## Homo sapiens SMIM29 (Small integral membrane protein 29)

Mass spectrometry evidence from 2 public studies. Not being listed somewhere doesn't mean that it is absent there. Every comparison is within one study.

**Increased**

* narciclasine (24 h) vs DMSO [human HMC3 microglial cells]: 2.1-fold (n=3)
* Torin2 (24 h) vs DMSO [human HMC3 microglial cells]: 3.6-fold (n=3)
* temozolomide for 6 days vs untreated [human U251 glioblastoma cells under continuous temozolomide treatment]: 3.6-fold (n=5)
* temozolomide for 10 days vs untreated [human U251 glioblastoma cells under continuous temozolomide treatment]: 2.8-fold (n=5)